**FABPH, Fatty acid-binding protein, heart, Salmo salar**

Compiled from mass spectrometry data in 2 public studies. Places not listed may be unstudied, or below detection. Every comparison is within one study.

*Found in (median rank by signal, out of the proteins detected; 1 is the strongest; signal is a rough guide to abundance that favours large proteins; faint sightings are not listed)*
  foodcrust  no. 61 of 190 (1 study)
  telencephalon  no. 830 of 9700 (1 study)
  medulla oblongata  no. 1900 of 9100 (1 study)
  optic tectum  no. 2200 of 9400 (1 study)
  pituitary gland  no. 2800 of 9400 (1 study)
  cerebellum  no. 3100 of 9300 (1 study)